Title: Burkholderia cenocepacia orbJ, Ornibactin biosynthesis non-ribosomal peptide synthase

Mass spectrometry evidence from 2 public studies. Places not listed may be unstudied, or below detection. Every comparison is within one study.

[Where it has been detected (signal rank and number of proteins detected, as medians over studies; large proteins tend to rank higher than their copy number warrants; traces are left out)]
- cultured cells [rank 1500 of 2200 (2 studies, 1300 to 1700)]

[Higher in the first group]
- Burkholderia cenocepacia K56-2 whole cells grown in LB; pglL deletion vs wild type: 3.2-fold (n=5)
- Burkholderia cenocepacia K56-2 whole cells grown in LB; OGC deletion vs wild type: 4.2-fold (n=5)
- Burkholderia cenocepacia K56-2 whole cells grown in LB; pglL and OGC double deletion vs wild type: 3.5-fold (n=5)